Title: Mus musculus General transcription factor 3C polypeptide 6 (Gtf3c6)

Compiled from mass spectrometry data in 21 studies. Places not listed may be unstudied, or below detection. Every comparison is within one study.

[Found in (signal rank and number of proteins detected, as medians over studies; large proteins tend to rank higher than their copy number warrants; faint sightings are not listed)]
- BV-2 cells — rank 2200 of 8100 (1 study)
- embryonic stem cells — rank 2600 of 6100 (3 studies, 230 to 5100)
- spinal cord stem cell cultures — rank 3500 of 7700 (1 study)
- Th2 cells — rank 3900 of 7200 (1 study)
- ML-1 cells — rank 3900 of 7100 (1 study)
- hematopoietic progenitor cells — rank 3800 of 6600 (1 study)
- NSC-34 cells — rank 3900 of 6300 (1 study)
- pluripotent stem cells — rank 4400 of 7000 (1 study)
- N9 microglia — rank 4200 of 6300 (1 study)
- posterior presomitic mesoderm — rank 4900 of 7400 (1 study)
- forebrain — rank 5000 of 7600 (1 study)
- embryo head — rank 5000 of 7400 (1 study)
- anterior presomitic mesoderm — rank 5200 of 7800 (1 study)
- somites — rank 5200 of 7500 (1 study)

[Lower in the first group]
- CYLD-deficient vs wild-type, day 3 of reprogramming — mouse embryonic fibroblasts and early iPSC colonies during reprogramming with Yamanaka factors — 1.6× (n=3)
- Elp3 knockout vs control, both with 50 nM rapamycin — mouse EPP2 pancreatic cancer cells with doxycycline-induced Cas9 — 1.7× (n=5)
- heterozygous Chchd10 mutant knock-in vs wild type — heart tissue of mice — 1.7× (n=4)
- 6-AN/Cys@ZIF-8 (24 h) vs untreated — mouse Hepa1-6 hepatoma cells — 1.9× (n=4)

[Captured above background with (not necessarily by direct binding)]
- BirA*-LSD1 pull-down vs BirA*-NLS, retinoic acid for 24 h — streptavidin pull-downs from mouse embryonic stem cells stably expressing BirA* fusion proteins — 6.5× (n=4)
- BirA*-LSD1 pull-down vs BirA*-NLS, retinoic acid for 66 h — streptavidin pull-downs from mouse embryonic stem cells stably expressing BirA* fusion proteins — 8.3× (n=4)
- GTF3C1 pull-down vs control pull-down — anti-FLAG pull-downs from mouse embryonic stem cells — quantified only in GTF3C1 bait (n=3)

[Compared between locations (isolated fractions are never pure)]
- nucleus vs whole cell input — mouse neural stem cells — 2.4× higher (n=4)

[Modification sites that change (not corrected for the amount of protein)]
- S180+T184 phosphorylation (Q9D8P7): TrkC D240A;D242A knock-in vs wild type — cortex of 4-6 week-old mice — 1.5× lower (n=4)